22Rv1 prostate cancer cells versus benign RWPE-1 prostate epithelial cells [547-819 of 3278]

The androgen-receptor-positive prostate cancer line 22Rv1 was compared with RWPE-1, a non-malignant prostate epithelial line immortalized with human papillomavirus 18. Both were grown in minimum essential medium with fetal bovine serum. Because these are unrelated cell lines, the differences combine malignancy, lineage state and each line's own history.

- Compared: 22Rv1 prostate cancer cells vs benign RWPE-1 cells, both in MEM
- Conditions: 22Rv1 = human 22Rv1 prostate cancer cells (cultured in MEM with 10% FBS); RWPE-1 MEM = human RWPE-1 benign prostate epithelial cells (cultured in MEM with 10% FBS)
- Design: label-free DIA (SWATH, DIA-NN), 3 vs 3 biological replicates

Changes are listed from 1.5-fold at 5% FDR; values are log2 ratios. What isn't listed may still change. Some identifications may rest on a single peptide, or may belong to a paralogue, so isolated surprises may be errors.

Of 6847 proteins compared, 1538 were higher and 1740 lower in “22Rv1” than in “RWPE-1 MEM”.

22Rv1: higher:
symbol	protein_id	protein_name	log2_ratio	q
SMPDL3A	Q92484	Cyclic GMP-AMP phosphodiesterase SMPDL3A	+2.0	2e-07
TARS2	Q9BW92	Threonine--tRNA ligase, mitochondrial	+2.0	3e-08
ARFGAP3	Q9NP61	ADP-ribosylation factor GTPase-activating protein 3	+2.0	3e-07
CKM	P06732	Creatine kinase M-type	+2.0	2e-05
XPO7	Q9UIA9	Exportin-7	+2.0	2e-08
GGACT	Q9BVM4	Gamma-glutamylaminecyclotransferase	+2.0	5e-05
TMED4	Q7Z7H5	Transmembrane emp24 domain-containing protein 4	+2.0	4e-08
HEBP2	Q9Y5Z4	Heme-binding protein 2	+1.9	4e-08
KLC2	Q9H0B6	Kinesin light chain 2	+1.9	2e-07
RALGPS2	Q86X27	Ras-specific guanine nucleotide-releasing factor RalGPS2	+1.9	2e-05
FLVCR1	Q9Y5Y0	Choline/ethanolamine transporter FLVCR1	+1.9	5e-07
CAMKK2	Q96RR4	Calcium/calmodulin-dependent protein kinase kinase 2	+1.9	0.0003
PDXP	Q96GD0	Chronophin	+1.9	1e-05
THUMPD3	Q9BV44	tRNA (guanine(6)-N(2))-methyltransferase THUMP3	+1.9	9e-07
ZNF24	P17028	Zinc finger protein 24	+1.9	1e-05
AP1M2	Q9Y6Q5	AP-1 complex subunit mu-2	+1.9	8e-08
SLBP	Q14493	Histone RNA hairpin-binding protein	+1.9	8e-07
CDKN1C	P49918	Cyclin-dependent kinase inhibitor 1C	+1.9	0.0003
POLB	P06746	DNA polymerase beta	+1.9	6e-07
UQCC5	Q8WVI0	Ubiquinol-cytochrome c reductase complex assembly factor 5	+1.9	1e-05
CCDC51	Q96ER9	Mitochondrial potassium channel	+1.9	2e-07
MANBA	O00462	Beta-mannosidase	+1.9	7e-07
SLC25A1	P53007	Tricarboxylate transport protein, mitochondrial	+1.9	2e-08
FANCD2	Q9BXW9	Fanconi anemia group D2 protein	+1.9	0.0002
ITGB5	P18084	Integrin beta-5	+1.9	0.0002
R3HCC1	Q9Y3T6	R3H and coiled-coil domain-containing protein 1	+1.9	1e-05
SUMF2	Q8NBJ7	Inactive C-alpha-formylglycine-generating enzyme 2	+1.9	7e-07
ADGRF1	Q5T601	Adhesion G-protein coupled receptor F1	+1.9	0.0003
MLEC	Q14165	Malectin	+1.8	4e-08
MYEF2	Q9P2K5	Myelin expression factor 2	+1.8	1e-07
NAXE	Q8NCW5	NAD(P)H-hydrate epimerase	+1.8	7e-08
PYCR1	P32322	Pyrroline-5-carboxylate reductase 1, mitochondrial	+1.8	2e-07
PTK2B	Q14289	Protein-tyrosine kinase 2-beta	+1.8	2e-05
COMT	P21964	Catechol O-methyltransferase	+1.8	1e-06
ACADVL	P49748	Very long-chain specific acyl-CoA dehydrogenase, mitochondrial	+1.8	4e-08
PEG10	Q86TG7	Retrotransposon-derived protein PEG10	+1.8	5e-06
ME2	P23368	NAD-dependent malic enzyme, mitochondrial	+1.8	2e-07
D2HGDH	Q8N465	D-2-hydroxyglutarate dehydrogenase, mitochondrial	+1.8	2e-06
DENND4B	O75064	DENN domain-containing protein 4B	+1.8	0.002
UBE2T	Q9NPD8	Ubiquitin-conjugating enzyme E2 T	+1.8	6e-07
NUDT8	Q8WV74	Mitochondrial coenzyme A diphosphatase NUDT8	+1.8	7e-06
FANCI	Q9NVI1	Fanconi anemia group I protein	+1.8	6e-06
SLC25A40	Q8TBP6	Mitochondrial glutathione transporter SLC25A40	+1.8	3e-07
C2CD5	Q86YS7	C2 domain-containing protein 5	+1.8	7e-07
PLCH1	Q4KWH8	1-phosphatidylinositol 4,5-bisphosphate phosphodiesterase eta-1	+1.8	1e-06
MYDGF	Q969H8	Myeloid-derived growth factor	+1.8	4e-08
CTNNB1	P35222	Catenin beta-1	+1.8	4e-08
HTT	P42858	Huntingtin	+1.8	1e-05
PRAF2	O60831	PRA1 family protein 2	+1.8	2e-07
HYI	Q5T013	Putative hydroxypyruvate isomerase	+1.8	0.0002
ZC3HAV1L	Q96H79	Zinc finger CCCH-type antiviral protein 1-like	+1.8	0.002
DHX30	Q7L2E3	ATP-dependent RNA helicase DHX30	+1.8	3e-08
LPGAT1	Q92604	Acyl-CoA:lysophosphatidylglycerol acyltransferase 1	+1.8	3e-06
COQ10B	Q9H8M1	Coenzyme Q-binding protein COQ10 homolog B, mitochondrial	+1.8	0.001
UBE2S	Q16763	Ubiquitin-conjugating enzyme E2 S	+1.8	4e-06
RFT1	Q96AA3	Man(5)GlcNAc(2)-PP-dolichol translocation protein RFT1	+1.8	1e-06
MLPH	Q9BV36	Melanophilin	+1.8	0.009
RELCH	Q9P260	RAB11-binding protein RELCH	+1.8	2e-07
SIGIRR	Q6IA17	Single Ig IL-1-related receptor	+1.8	5e-06
SLC25A33	Q9BSK2	Solute carrier family 25 member 33	+1.8	6e-07
SLC30A9	Q6PML9	Proton-coupled zinc antiporter SLC30A9, mitochondrial	+1.8	3e-07
GSR	P00390	Glutathione reductase, mitochondrial	+1.8	5e-08
CORO1A	P31146	Coronin-1A	+1.8	0.0002
CTSZ	Q9UBR2	Cathepsin Z	+1.8	1e-07
RBM15B	Q8NDT2	Putative RNA-binding protein 15B	+1.8	1e-06
MTARC1	Q5VT66	Mitochondrial amidoxime-reducing component 1	+1.8	5e-07
PLBD2	Q8NHP8	Putative phospholipase B-like 2	+1.7	1e-06
RAB3A	P20336	Ras-related protein Rab-3A	+1.7	4e-05
SIAE	Q9HAT2	Sialate O-acetylesterase	+1.7	2e-05
MAP2K6	P52564	Dual specificity mitogen-activated protein kinase kinase 6	+1.7	0.0002
BMI1/PCGF2	P35226	Polycomb complex protein BMI-1	+1.7	5e-05
UNG	P13051	Uracil-DNA glycosylase	+1.7	1e-07
TMUB1	Q9BVT8	Transmembrane and ubiquitin-like domain-containing protein 1	+1.7	2e-05
HEATR3	Q7Z4Q2	HEAT repeat-containing protein 3	+1.7	1e-06
PTGR2	Q8N8N7	Prostaglandin reductase 2	+1.7	1e-07

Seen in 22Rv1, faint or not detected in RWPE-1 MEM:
symbol	accession	description	replicates_detected
DCP1B	Q8IZD4	mRNA-decapping enzyme 1B	3/3
PTPRG	P23470	Receptor-type tyrosine-protein phosphatase gamma	3/3
FCGRT	P55899	IgG receptor FcRn large subunit p51	3/3
KRTCAP3	Q53RY4	Keratinocyte-associated protein 3	3/3
NAV1	Q8NEY1	Neuron navigator 1	3/3
GRB10	Q13322	Growth factor receptor-bound protein 10	3/3
ZNF397	Q8NF99	Zinc finger protein 397	3/3
GSTA4	O15217	Glutathione S-transferase A4	3/3
ATL1	Q8WXF7	Atlastin-1	3/3
STMN3	Q9NZ72	Stathmin-3	3/3
FAM118A	Q9NWS6	Protein FAM118A	3/3
ARHGEF6	Q15052	Rho guanine nucleotide exchange factor 6	3/3
ARR3	P36575	Arrestin-C	3/3
ARSD	P51689	Arylsulfatase D	3/3
EPDR1	Q9UM22	Mammalian ependymin-related protein 1	3/3
LRRC58	Q96CX6	Leucine-rich repeat-containing protein 58	3/3
NEGR1	Q7Z3B1	Neuronal growth regulator 1	3/3
WDR35	Q9P2L0	WD repeat-containing protein 35	3/3
NOVA1	P51513	RNA-binding protein Nova-1	3/3
NAALADL2	Q58DX5	Inactive N-acetylated-alpha-linked acidic dipeptidase-like protein 2	3/3
RWDD2B	P57060	RWD domain-containing protein 2B	3/3
MAGI3	Q5TCQ9	Membrane-associated guanylate kinase, WW and PDZ domain-containing protein 3	3/3
PCDHB8/PCDHB4	Q9UN66	Protocadherin beta-8	3/3
FBLL1	A6NHQ2	RNA 2'-O-methyltransferase FBLL1	3/3
MAP4K2	Q12851	Mitogen-activated protein kinase kinase kinase kinase 2	3/3
SREBF2	Q12772	Sterol regulatory element-binding protein 2	3/3
RAD54B	Q9Y620	DNA repair and recombination protein RAD54B	3/3
SARDH	Q9UL12	Sarcosine dehydrogenase, mitochondrial	3/3
PHETA1	Q8N4B1	Sesquipedalian-1	3/3
CCDC71L	Q8N9Z2	Coiled-coil domain-containing protein 71L	3/3
POU3F3/POU3F2/POU3F1	P20264	POU domain, class 3, transcription factor 3	3/3
SULT1C2	O00338	Sulfotransferase 1C2	3/3
INPP4A	Q96PE3	Inositol polyphosphate-4-phosphatase type I A	3/3
HMGCS2	P54868	Hydroxymethylglutaryl-CoA synthase, mitochondrial	3/3
TANGO6	Q9C0B7	Transport and Golgi organization protein 6 homolog	3/3
RAP1GAP	P47736	Rap1 GTPase-activating protein 1	3/3
NR3C2	P08235	Mineralocorticoid receptor	3/3
MPV17L	Q2QL34	Mpv17-like protein	3/3
CEBPZOS	A8MTT3	Protein CEBPZOS	3/3
CREB3L4	Q8TEY5	Cyclic AMP-responsive element-binding protein 3-like protein 4	3/3
C1orf43	Q9BWL3	Protein C1orf43	3/3
PRR15L	Q9BU68	Proline-rich protein 15-like protein	3/3
PIAS3	Q9Y6X2	E3 SUMO-protein ligase PIAS3	3/3
IFT140	Q96RY7	Intraflagellar transport protein 140 homolog	3/3
TTC39A	Q5SRH9	Tetratricopeptide repeat protein 39A	3/3
SBF2	Q86WG5	Myotubularin-related protein 13	3/3
LRIG1	Q96JA1	Leucine-rich repeats and immunoglobulin-like domains protein 1	3/3
PLEKHA8	Q96JA3	Pleckstrin homology domain-containing family A member 8	3/3

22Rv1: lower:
gene	accession	protein_name	log2_ratio	q
PHF14	O94880	PHD finger protein 14	-2.3	0.001
H2AC4/H2AC25/H2AC6	P04908	Histone H2A type 1-B/E	-2.3	0.004
H4C1	P62805	Histone H4	-2.3	4e-07
TAX1BP3	O14907	Tax1-binding protein 3	-2.3	5e-08
BCL2L1	Q07817	Bcl-2-like protein 1	-2.3	7e-07
SQSTM1	Q13501	Sequestosome-1	-2.3	6e-08
RAI1	Q7Z5J4	Retinoic acid-induced protein 1	-2.2	0.04
DNAJC5	Q9H3Z4	DnaJ homolog subfamily C member 5	-2.2	9e-07
SYBU	Q9NX95	Syntabulin	-2.2	3e-06
OSTF1	Q92882	Osteoclast-stimulating factor 1	-2.2	2e-08
MYO1E	Q12965	Unconventional myosin-Ie	-2.2	4e-08
SCRN1	Q12765	Secernin-1	-2.2	5e-07
ACSL1	P33121	Long-chain-fatty-acid--CoA ligase 1	-2.2	1e-08
IFITM3	Q01628	Interferon-induced transmembrane protein 3	-2.2	4e-05
PLOD2	O00469	Procollagen-lysine,2-oxoglutarate 5-dioxygenase 2	-2.2	9e-07
B4GALNT2	Q8NHY0	Beta-1,4 N-acetylgalactosaminyltransferase 2	-2.2	1e-05
MECP2	P51608	Methyl-CpG-binding protein 2	-2.2	9e-06
IFI30	P13284	Gamma-interferon-inducible lysosomal thiol reductase	-2.2	0.0003
SLC3A2	P08195	Amino acid transporter heavy chain SLC3A2	-2.2	1e-08
RPP25	Q9BUL9	Ribonuclease P protein subunit p25	-2.2	5e-06
UBTD1	Q9HAC8	Ubiquitin domain-containing protein 1	-2.2	3e-06
AHNAK2	Q8IVF2	Protein AHNAK2	-2.2	4e-06
TMEM165	Q9HC07	Putative divalent cation/proton antiporter TMEM165	-2.2	4e-07
GLUL	P15104	Glutamine synthetase	-2.2	1e-08
NIFK	Q9BYG3	MKI67 FHA domain-interacting nucleolar phosphoprotein	-2.2	3e-07
PHLDA3	Q9Y5J5	Pleckstrin homology-like domain family A member 3	-2.2	3e-06
HSPA2	P54652	Heat shock-related 70 kDa protein 2	-2.2	8e-08
PLEC	Q15149	Plectin	-2.1	3e-08
NDRG1	Q92597	Protein NDRG1	-2.1	3e-07
RXRA	P19793	Retinoic acid receptor RXR-alpha	-2.1	1e-05
PARP4	Q9UKK3	Protein mono-ADP-ribosyltransferase PARP4	-2.1	5e-07
NHERF1	O14745	Na(+)/H(+) exchange regulatory cofactor NHE-RF1	-2.1	8e-08
BAG2	O95816	BAG family molecular chaperone regulator 2	-2.1	8e-07
AAMDC	Q9H7C9	Mth938 domain-containing protein	-2.1	2e-05
TEAD1	P28347	Transcriptional enhancer factor TEF-1	-2.1	3e-07
RAB25	P57735	Ras-related protein Rab-25	-2.1	2e-05
PML	P29590	Protein PML	-2.1	2e-06
OCLN	Q16625	Occludin	-2.1	1e-05
SDCBP	O00560	Syntenin-1	-2.1	5e-06
HSPA1A/HSPA1B	P0DMV8	Heat shock 70 kDa protein 1A	-2.1	1e-08
EHD3	Q9NZN3	EH domain-containing protein 3	-2.1	0.0002
NHEJ1	Q9H9Q4	Non-homologous end-joining factor 1	-2.1	9e-06
TNS4	Q8IZW8	Tensin-4	-2.1	3e-06
ABHD4	Q8TB40	(Lyso)-N-acylphosphatidylethanolamine lipase	-2.1	4e-05
DDX27	Q96GQ7	Probable ATP-dependent RNA helicase DDX27	-2.1	1e-08
ZNRF2	Q8NHG8	E3 ubiquitin-protein ligase ZNRF2	-2.1	2e-05
PDLIM5	Q96HC4	PDZ and LIM domain protein 5	-2.1	7e-08
SELENOH	Q8IZQ5	Selenoprotein H	-2.1	4e-08
C6orf89	Q6UWU4	Bombesin receptor-activated protein C6orf89	-2.1	0.008
PRKG1	Q13976	cGMP-dependent protein kinase 1	-2.1	3e-05
MSN	P26038	Moesin	-2.1	2e-06
PPP1R18	Q6NYC8	Phostensin	-2.1	4e-06
CDCP1	Q9H5V8	CUB domain-containing protein 1	-2.1	5e-08
LIPE	Q05469	Hormone-sensitive lipase	-2.0	3e-07
ALDH1A1	P00352	Aldehyde dehydrogenase 1A1	-2.0	5e-06
SEPTIN14P20/SEPTIN14	C0HM01	Putative RNA-binding regulatory peptide	-2.0	5e-07
SPINT1	O43278	Kunitz-type protease inhibitor 1	-2.0	9e-08
MVP	Q14764	Major vault protein	-2.0	2e-08
FLNA	P21333	Filamin-A	-2.0	1e-08
H3-3A	P84243	Histone H3.3	-2.0	7e-06
TPBG	Q13641	Trophoblast glycoprotein	-2.0	5e-05
SLC25A28	Q96A46	Mitoferrin-2	-2.0	0.03
HSPB1	P04792	Heat shock protein beta-1	-2.0	2e-08
FLRT3	Q9NZU0	Leucine-rich repeat transmembrane protein FLRT3	-2.0	0.0006
ST14	Q9Y5Y6	Suppressor of tumorigenicity 14 protein	-2.0	8e-06
F11R	Q9Y624	Junctional adhesion molecule A	-2.0	8e-08
NRBF2	Q96F24	Nuclear receptor-binding factor 2	-2.0	0.0002
CTBP2	P56545	C-terminal-binding protein 2	-2.0	3e-07
MCU	Q8NE86	Calcium uniporter protein, mitochondrial	-2.0	8e-08
VTI1A	Q96AJ9	Vesicle transport through interaction with t-SNAREs homolog 1A	-2.0	8e-06
CPNE1	Q99829	Copine-1	-2.0	4e-08
RIN1	Q13671	Ras and Rab interactor 1	-2.0	0.0001
FTH1	P02794	Ferritin heavy chain	-2.0	7e-07
PROSER2	Q86WR7	Proline and serine-rich protein 2	-2.0	3e-05
ANKRD13A	Q8IZ07	Ankyrin repeat domain-containing protein 13A	-2.0	4e-07

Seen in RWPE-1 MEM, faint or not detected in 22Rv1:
symbol	accession	protein	replicates_detected
ZNF385A	Q96PM9	Zinc finger protein 385A	3/3
SLC2A5	P22732	Solute carrier family 2, facilitated glucose transporter member 5	3/3
CDC42SE2	Q9NRR3	CDC42 small effector protein 2	3/3
DAPK2	Q9UIK4	Death-associated protein kinase 2	3/3
RND3	P61587	Rho-related GTP-binding protein RhoE	3/3
SLC38A5	Q8WUX1	Sodium-coupled neutral amino acid transporter 5	3/3
SLC1A3	P43003	Excitatory amino acid transporter 1	3/3
BCAR3	O75815	Breast cancer anti-estrogen resistance protein 3	3/3
MRTFA	Q969V6	Myocardin-related transcription factor A	3/3
CGAS	Q8N884	Cyclic GMP-AMP synthase	3/3
SMARCA1	P28370	SWI/SNF-related matrix-associated actin-dependent regulator of chromatin subfamily A member 1	3/3
IL6ST	P40189	Interleukin-6 receptor subunit beta	3/3
SCNN1A	P37088	Epithelial sodium channel subunit alpha	3/3
ARHGAP27	Q6ZUM4	Rho GTPase-activating protein 27	3/3
MST1R	Q04912	Macrophage-stimulating protein receptor	3/3
TCF7/TCF7L2/LEF1	P36402	Transcription factor 7	3/3
TMEM104	Q8NE00	Transmembrane protein 104	3/3
LY6D	Q14210	Lymphocyte antigen 6D	3/3
SYNPO	Q8N3V7	Synaptopodin	3/3
SNX33	Q8WV41	Sorting nexin-33	3/3
TNFAIP8	O95379	Tumor necrosis factor alpha-induced protein 8	3/3
ALDH3B1	P43353	Aldehyde dehydrogenase family 3 member B1	3/3
FAM83G	A6ND36	Protein FAM83G	3/3
MB21D2	Q8IYB1	Nucleotidyltransferase MB21D2	3/3
DNAJC25	Q9H1X3	DnaJ homolog subfamily C member 25	3/3
RBMS2	Q15434	RNA-binding motif, single-stranded-interacting protein 2	3/3
DUOX1	Q9NRD9	Dual oxidase 1	3/3
DLX3	O60479	Homeobox protein DLX-3	3/3
MID1	O15344	E3 ubiquitin-protein ligase Midline-1	3/3
CLDN7	O95471	Claudin-7	3/3
DENND2D	Q9H6A0	DENN domain-containing protein 2D	3/3
FKBP14	Q9NWM8	Peptidyl-prolyl cis-trans isomerase FKBP14	3/3
ITGB8	P26012	Integrin beta-8	3/3
IGSF3	O75054	Immunoglobulin superfamily member 3	3/3
PAM	P19021	Peptidyl-glycine alpha-amidating monooxygenase	3/3
TRIM38	O00635	E3 ubiquitin-protein ligase TRIM38	3/3
ROR1	Q01973	Inactive tyrosine-protein kinase transmembrane receptor ROR1	3/3
ALDH3A1	P30838	Aldehyde dehydrogenase, dimeric NADP-preferring	3/3
ARHGAP10	A1A4S6	Rho GTPase-activating protein 10	3/3
IGFBP7	Q16270	Insulin-like growth factor-binding protein 7	3/3
PCDH1	Q08174	Protocadherin-1	3/3
RNASE7	Q9H1E1	Ribonuclease 7	3/3
C1GALT1	Q9NS00	Glycoprotein-N-acetylgalactosamine 3-beta-galactosyltransferase 1	3/3
SLC2A6	Q9UGQ3	Solute carrier family 2, facilitated glucose transporter member 6	3/3
ASAP3	Q8TDY4	Arf-GAP with SH3 domain, ANK repeat and PH domain-containing protein 3	3/3
TRAF3IP2	O43734	E3 ubiquitin ligase TRAF3IP2	3/3
VPS37B	Q9H9H4	Vacuolar protein sorting-associated protein 37B	3/3
CASZ1	Q86V15	Zinc finger protein castor homolog 1	3/3
MAB21L4	Q08AI8	Protein mab-21-like 4	3/3
CEP43	O95684	Centrosomal protein 43	3/3
SH3YL1	Q96HL8	SH3 domain-containing YSC84-like protein 1	3/3
INO80C	Q6PI98	INO80 complex subunit C	3/3
IFI44	Q8TCB0	Interferon-induced protein 44	3/3
SLC16A2	P36021	Monocarboxylate transporter 8	3/3
DKK1/DKK2	O94907	Dickkopf-related protein 1	3/3
UGCG	Q16739	Ceramide glucosyltransferase	3/3
SPHK1	Q9NYA1	Sphingosine kinase 1	3/3
TLE1	Q04724	Transducin-like enhancer protein 1	3/3
TSPYL5	Q86VY4	Testis-specific Y-encoded-like protein 5	3/3
ARHGEF28	Q8N1W1	Rho guanine nucleotide exchange factor 28	3/3
GPC1	P35052	Glypican-1	3/3
PI3	P19957	Elafin	3/3
GALNT6	Q8NCL4	Polypeptide N-acetylgalactosaminyltransferase 6	3/3
SHFL	Q9NUL5	Shiftless antiviral inhibitor of ribosomal frameshifting protein	3/3
STS	P08842	Steryl-sulfatase	3/3
L3HYPDH	Q96EM0	Trans-3-hydroxy-L-proline dehydratase	3/3
STING1	Q86WV6	Stimulator of interferon genes protein	3/3
SULT1A3/SULT1A4	P0DMM9	Sulfotransferase 1A3	3/3
IL1RAP	Q9NPH3	Interleukin-1 receptor accessory protein	3/3
ETS1	P14921	Protein C-ets-1	3/3
PTPRE	P23469	Receptor-type tyrosine-protein phosphatase epsilon	3/3
EPHA4	P54764	Ephrin type-A receptor 4	3/3
FAM83A	Q86UY5	Protein FAM83A	3/3
FHL1	Q13642	Four and a half LIM domains protein 1	3/3
PRXL2C	Q7RTV5	Peroxiredoxin-like 2C	3/3